== Mus musculus Grik3, Glutamate receptor ionotropic, kainate 3 ==

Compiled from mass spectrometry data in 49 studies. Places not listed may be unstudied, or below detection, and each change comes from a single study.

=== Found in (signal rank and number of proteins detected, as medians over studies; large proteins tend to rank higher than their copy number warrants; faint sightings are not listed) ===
embryonic cerebral cortex [rank 1800 of 5300 (1 study)]
striatum [rank 2700 of 8300 (2 studies, 2000 to 3400)]
cerebral cortex [rank 2600 of 6800 (6 studies, 1000 to 5000)]
cortex [rank 2700 of 6700 (1 study)]
prefrontal cortex [rank 2800 of 5600 (4 studies, 1700 to 3200)]
hippocampus [rank 3400 of 7100 (6 studies, 2900 to 4600)]
hypothalamus [rank 3500 of 7100 (3 studies, 3400 to 4200)]
nucleus accumbens [rank 3200 of 5400 (1 study)]
brain [rank 3700 of 6700 (18 studies, middle half 3000 to 4400)]
hippocampal neurons [rank 4800 of 8000 (1 study)]
kidney [rank 5600 of 11000 (1 study)]
primary neurons [rank 5500 of 9200 (1 study)]
cortical neurons [rank 5100 of 7700 (2 studies, 4600 to 5700)]
liver [rank 6200 of 11000 (1 study)]
thalamus [rank 6100 of 8800 (1 study)]

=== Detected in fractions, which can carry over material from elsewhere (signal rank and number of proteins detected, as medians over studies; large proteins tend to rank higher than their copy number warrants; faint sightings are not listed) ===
brain, membranes [rank 880 of 3900 (1 study)]
cerebral cortex, synaptoneurosomes [rank 1800 of 8600 (1 study)]

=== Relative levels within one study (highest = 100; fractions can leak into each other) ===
cerebral cortex 100, cerebellum 61, hippocampus 42
brain 100, kidney 49, liver 36

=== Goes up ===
neocortex lysate of CD-1 mice | E15.5 vs E14 | quantified only in E15.5 (n=3)

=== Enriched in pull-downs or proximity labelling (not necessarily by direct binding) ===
biotinylated proteins captured from hippocampal CA1 pyramidal neurons of mice | PSD95 intrabody-TurboID vs control TurboID, wild-type mice, 1 month | 2.9x (n=4)
biotinylated proteins captured from hippocampal CA1 pyramidal neurons of mice | PSD95 intrabody-TurboID vs control TurboID, AppNL-G-F mice, 1 month | 2.9x (n=4)
biotinylated proteins captured from hippocampal CA1 pyramidal neurons of mice | PSD95 intrabody-TurboID vs control TurboID | 2.5x (n=4)
streptavidin pull-downs from somatosensory cortex of Sim1-Cre mice (layer 5 PT neurons) | PSD-targeted TurboID vs cytoplasmic TurboID | 2.1x (n=3)

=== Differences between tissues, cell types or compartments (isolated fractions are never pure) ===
Mus musculus | kidney vs brain | 2.1x lower (n=2)
Mus musculus | liver vs brain | 2.8x lower (n=2)